# Homocitrulline

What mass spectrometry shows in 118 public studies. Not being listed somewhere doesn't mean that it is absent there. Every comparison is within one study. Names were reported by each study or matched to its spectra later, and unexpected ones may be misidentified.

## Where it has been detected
- blood serum (Mus musculus) | 15 studies
- blood plasma (Homo sapiens) | 14 studies
- liver (Mus musculus) | 9 studies
- blood plasma (Mus musculus) | 8 studies
- blood serum (Homo sapiens) | 6 studies
- K562 cells (Homo sapiens) | 5 studies
- feces (Homo sapiens) | 5 studies
- cecal contents (Mus musculus) | 5 studies
- cerebrospinal fluid (Mus musculus) | 5 studies
- urine (Homo sapiens) | 4 studies
- feces (Mus musculus) | 4 studies
- gastrocnemius muscle (Mus musculus) | 4 studies
- heart (Mus musculus) | 4 studies
- lung (Mus musculus) | 3 studies
- kidney (Mus musculus) | 3 studies
- liver (Rattus norvegicus) | 3 studies
- skeletal muscle (Bos taurus) | 2 studies
- colon contents (Mus musculus) | 2 studies
- blood plasma (Rattus norvegicus) | 2 studies
- feces (microbial community with Homo sapiens) | 2 studies
- whole animal (Caenorhabditis elegans) | 1 study
- mother bulb (Corydalis yanhusuo) | 1 study
- son bulb (Corydalis yanhusuo) | 1 study
- fruit (Eriobotrya japonica) | 1 study
- cultured cells (Fusobacterium nucleatum) | 1 study
- latex (Hevea brasiliensis) | 1 study
- blood serum (Homo sapiens with Plasmodium falciparum) | 1 study
- liver (Homo sapiens) | 1 study
- left ventricle (Homo sapiens) | 1 study
- esophagus (Homo sapiens) | 1 study
- skin-derived cells (Homo sapiens) | 1 study
- MDA-MB-231 cells (Homo sapiens) | 1 study
- HEK293T cells (Homo sapiens) | 1 study
- lung tumor (Homo sapiens) | 1 study
- A549 cells (Homo sapiens) | 1 study
- T cells (Homo sapiens) | 1 study
- SEM cells (Homo sapiens) | 1 study
- cerebrospinal fluid (Homo sapiens) | 1 study
- clear cell renal cell carcinoma (Homo sapiens) | 1 study
- kidney (Homo sapiens) | 1 study
- SEM cells from CNS (Homo sapiens) | 1 study
- liver (Macaca fascicularis) | 1 study
- hepatic portal vein serum (Macaca fascicularis) | 1 study
- hindbrain (Mus musculus) | 1 study
- cecal contents (Mus musculus with Clostridioides difficile) | 1 study
- blood (Mus musculus) | 1 study
- cecal contents (Mus musculus with Bacteroides thetaiotaomicron with Collinsella aerofaciens with Eubacterium rectale with Parabacteroides distasonis with Edwardsiella tarda) | 1 study
- cecal contents (Mus musculus with Bacteroides thetaiotaomicron with Collinsella aerofaciens with Eubacterium rectale with Parabacteroides distasonis with Edwardsiella tarda with Clostridium sporogenes) | 1 study
- cecal contents (Mus musculus with Bacteroides thetaiotaomicron) | 1 study
- cecal contents (Mus musculus with Clostridium sporogenes) | 1 study
- cecal contents (Mus musculus with Anaerostipes sp.) | 1 study
- cecal contents (Mus musculus with Citrobacter portucalensis) | 1 study
- feces (Mus musculus with Bacteroides thetaiotaomicron with Collinsella aerofaciens with Eubacterium rectale with Parabacteroides distasonis with Edwardsiella tarda) | 1 study
- feces (Mus musculus with Bacteroides thetaiotaomicron with Collinsella aerofaciens with Eubacterium rectale with Parabacteroides distasonis with Edwardsiella tarda with Clostridium sporogenes) | 1 study
- feces (Mus musculus with Bacteroides thetaiotaomicron) | 1 study
- feces (Mus musculus with Clostridium sporogenes) | 1 study
- feces (Mus musculus with Anaerostipes sp.) | 1 study
- feces (Mus musculus with Citrobacter portucalensis) | 1 study
- blood serum (Mus musculus with Bacteroides thetaiotaomicron with Collinsella aerofaciens with Eubacterium rectale with Parabacteroides distasonis with Edwardsiella tarda) | 1 study
- blood serum (Mus musculus with Bacteroides thetaiotaomicron with Collinsella aerofaciens with Eubacterium rectale with Parabacteroides distasonis with Edwardsiella tarda with Clostridium sporogenes) | 1 study
- blood serum (Mus musculus with Anaerostipes sp.) | 1 study
- blood serum (Mus musculus with Citrobacter portucalensis) | 1 study
- urine (Mus musculus with Bacteroides thetaiotaomicron) | 1 study
- urine (Mus musculus with Clostridium sporogenes) | 1 study
- urine (Mus musculus with Anaerostipes sp.) | 1 study
- urine (Mus musculus with Citrobacter portucalensis) | 1 study
- urine (Mus musculus) | 1 study
- urine (Mus musculus with Bacteroides thetaiotaomicron with Collinsella aerofaciens with Eubacterium rectale with Parabacteroides distasonis with Edwardsiella tarda) | 1 study
- urine (Mus musculus with Bacteroides thetaiotaomicron with Collinsella aerofaciens with Eubacterium rectale with Parabacteroides distasonis with Edwardsiella tarda with Clostridium sporogenes) | 1 study
- blood plasma (Mus musculus with Plasmodium chabaudi) | 1 study
- cecum (Mus musculus with Escherichia coli) | 1 study
- cecum (Mus musculus) | 1 study
- intestinal epithelial cells (Mus musculus) | 1 study
- Fh1fl/fl cells (Mus musculus) | 1 study
- Fh1-/- cells (Mus musculus) | 1 study
- kidney epithelial cells (Mus musculus) | 1 study
- mesenchymal stem cells (Mus musculus) | 1 study
- cecal contents (Mus musculus with Eggerthella lenta) | 1 study
- large intestine contents (Mus musculus) | 1 study
- large intestine contents (Mus musculus with Eggerthella lenta) | 1 study
- small intestine contents (Mus musculus) | 1 study
- small intestine contents (Mus musculus with Eggerthella lenta) | 1 study
- choroid plexus (Mus musculus) | 1 study
- embryonic liver (Mus musculus) | 1 study
- embryonic cerebrospinal fluid (Mus musculus) | 1 study
- colon mucosa (Mus musculus) | 1 study
- stomach contents (Mus musculus) | 1 study
- proximal small intestine contents (Mus musculus) | 1 study
- mid small intestine contents (Mus musculus) | 1 study
- distal small intestine contents (Mus musculus) | 1 study
- Pfa1 cells (Mus musculus) | 1 study
- extensor digitorum longus muscle (Mus musculus) | 1 study
- soleus muscle (Mus musculus) | 1 study
- small cell lung cancer cells (Mus musculus) | 1 study
- CD8+ T cells (Mus musculus) | 1 study
- rumen fluid (Ovis aries) | 1 study
- hippocampus (Rattus norvegicus) | 1 study
- right ventricle (Rattus norvegicus) | 1 study
- kidney (Rattus norvegicus) | 1 study
- spleen (Rattus norvegicus) | 1 study
- lung (Rattus norvegicus) | 1 study
- cerebrospinal fluid (Rattus norvegicus) | 1 study
- blood serum (Rattus norvegicus) | 1 study
- cultured cells (Trypanosoma brucei brucei) | 1 study
- cultured cells (Veillonella parvula) | 1 study
- tadpole (Xenopus tropicalis) | 1 study
- whole tadpole (Xenopus tropicalis) | 1 study
- small intestine lumen (microbial community with Homo sapiens) | 1 study
- stool (microbial community with Homo sapiens) | 1 study

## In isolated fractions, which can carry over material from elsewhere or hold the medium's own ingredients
- cultured cells, culture medium (Eggerthella lenta) | 1 study
- CAR-T cells, culture medium (Homo sapiens) | 1 study
- heart interstitial fluid, interstitial fluid (Mus musculus) | 1 study
- kidney interstitial fluid, interstitial fluid (Mus musculus) | 1 study
- liver interstitial fluid, interstitial fluid (Mus musculus) | 1 study
- lung interstitial fluid, interstitial fluid (Mus musculus) | 1 study
- mesenchymal stem cells, cytosol (Mus musculus) | 1 study
- mesenchymal stem cells, mitochondria (Mus musculus) | 1 study
- cultured cells, culture medium (Veillonella parvula) | 1 study

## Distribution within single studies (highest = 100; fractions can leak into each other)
- Mus musculus: liver 100, kidney 100, lung 20, heart 13
- Mus musculus: kidney interstitial fluid interstitial fluid 100, liver interstitial fluid interstitial fluid 83, lung interstitial fluid interstitial fluid 21, heart interstitial fluid interstitial fluid 12

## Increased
- low-dose glucagon infusion 71 h vs before infusion — blood plasma of healthy adults with overweight or obesity — 1.7-fold (n=11)
- high-dose glucagon infusion 71 h vs before infusion — blood plasma of healthy adults with overweight or obesity — 2.4-fold (n=10)
- low-dose glucagon vs placebo, both at 71 h of infusion — blood plasma of healthy adults with overweight or obesity — 1.8-fold (n=10)
- high-dose glucagon vs placebo, both at 71 h of infusion — blood plasma of healthy adults with overweight or obesity — 2.6-fold (n=10)
- conventional microbiota vs germ-free — serum of adult male Swiss Webster mice — 2.5-fold (n=3)
- low-fiber purified diet vs chow, both with anti-PD-1 — serum of female C57BL/6J mice bearing subcutaneous tumors — 1.6-fold (n=8)
- STZ plus high-fat diet (STAM) vs control at 10 weeks of age — serum of male C57BL/6 STAM-model mice at 10 weeks of age — 1.6-fold (n=5)
- 30 h after C. difficile challenge vs before challenge — cecal content of cefoperazone-treated adult C57BL/6 mice — 1.7-fold (n=7)
- Citrobacter portucalensis mono-colonization vs germ-free — cecal contents of adult male Swiss Webster mice — 1.8-fold (n=8)
- embryonic (E14.5) CSF vs adult male CSF, both fresh — fresh cerebrospinal fluid of CD-1 mice vs fresh cerebrospinal fluid of adult CD-1 mice — 14-fold (n=4)
- embryonic (E14.5) CSF vs adult male CSF, both frozen — frozen cerebrospinal fluid of CD-1 mice vs frozen cerebrospinal fluid of adult CD-1 mice — 11-fold (n=4)
- DSM 2243 culture vs uninoculated medium, both with 0 mM acetate at 50 h — culture supernatant of Eggerthella lenta in defined EDM1 medium — 3.5-fold (n=3)
- AB8n2 culture vs uninoculated medium, both with 0 mM acetate at 50 h — culture supernatant of Eggerthella lenta in defined EDM1 medium — 4.5-fold (n=3)
- Valencia culture vs uninoculated medium, both with 0 mM acetate at 50 h — culture supernatant of Eggerthella lenta in defined EDM1 medium — 3.6-fold (n=3)
- DSM 2243 culture vs uninoculated medium, both with 10 mM acetate at 50 h — culture supernatant of Eggerthella lenta in defined EDM1 medium — 1.9-fold (n=3)
- Citrobacter portucalensis mono-colonization vs germ-free — feces of adult male Swiss Webster mice — 2.1-fold (n=8)
- age 24 months vs birth — feces of infants and young children — 1.9-fold (n=40)
- squamous cell carcinoma vs adenocarcinoma — resected lung tumours from patients with lung cancer — 1.6-fold (n=16)

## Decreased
- doxycycline (endogenous NRF2 knockdown, full-length NRF2 rescue) vs no doxycycline — human A549 lung cancer cells with doxycycline-inducible NRF2 shRNA and shRNA-resistant full-length NRF2 — 6.1-fold (n=4)
- conventional microbiota vs germ-free — cecal contents of adult male Swiss Webster mice — 3.8-fold (n=3)
- 10 mM acetate vs 0 mM acetate in DSM 2243 cultures at 50 h — culture supernatant of Eggerthella lenta in defined EDM1 medium — 1.8-fold (n=3)
- 10 mM acetate vs 0 mM acetate in AB8n2 cultures at 50 h — culture supernatant of Eggerthella lenta in defined EDM1 medium — 3.3-fold (n=3)
- 10 mM acetate vs 0 mM acetate in Valencia cultures at 50 h — culture supernatant of Eggerthella lenta in defined EDM1 medium — 2.3-fold (n=3)
- high-cellulose purified diet with 8% inulin vs low-fiber purified diet, both with anti-PD-1 — feces of female C57BL/6J mice bearing subcutaneous tumors — 2.2-fold (n=6)
- Fh1 knockout vs Fh1fl/fl, both with non-targeting siRNA — mouse Fh1-/- kidney-derived cell clones CL1 and CL19 vs mouse Fh1fl/fl kidney-derived cells — 2.4-fold (n=5)
- Fh1 knockout vs Fh1 floxed, both with Cas9 only — Fh1 floxed mouse kidney epithelial cells expressing Cas9 — 2.1-fold (n=3)
- involution day 6 vs lactation day 10 — liver of female rats — 1.8-fold (n=5)
- involution day 8 vs lactation day 10 — liver of female rats — 3.2-fold (n=5)
- involution day 10 vs lactation day 10 — liver of female rats — 2.8-fold (n=4)
- high-fat diet with 1.5% BHA vs high-fat diet alone — liver of adult male and female C57BL/6J mice — 1.6-fold (n=14)
- hypoxia vs normoxia — cytosolic fraction of mouse bone marrow mesenchymal stem cells, cultured — quantified only in normoxia (n=4)
- SC144 vs vehicle, both in monocrotaline rats — right ventricular free wall of adult male rats — 2-fold (n=10)
- maturity period vs expansion period — son bulbs of field-grown Corydalis yanhusuo — 1.8-fold (n=3)
- human IMPDH2 S160del overexpression vs uninjected — whole stage 41 Xenopus tropicalis tadpoles — 1.8-fold (n=5)
- human IMPDH2 S160del vs wild-type human IMPDH2 overexpression — whole stage 41 Xenopus tropicalis tadpoles — 2-fold (n=5)

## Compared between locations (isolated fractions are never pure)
- kidney vs liver — Mus musculus — 2.3-fold higher (n=3)
- kidney vs heart — Mus musculus — 4.5-fold higher (n=8)
- kidney vs heart interstitial fluid — Mus musculus interstitial fluid — 5.6-fold higher (n=8)
- liver vs heart — Mus musculus — 5.6-fold higher (n=8)
- liver vs heart interstitial fluid — Mus musculus interstitial fluid — 4.2-fold higher (n=8)
- lung vs heart — Mus musculus — 1.6-fold higher (n=7)
- lung vs heart interstitial fluid — Mus musculus interstitial fluid — 2.3-fold higher (n=8)
- son bulb vs mother bulb, expansion period — Corydalis yanhusuo — 1.8-fold higher (n=3)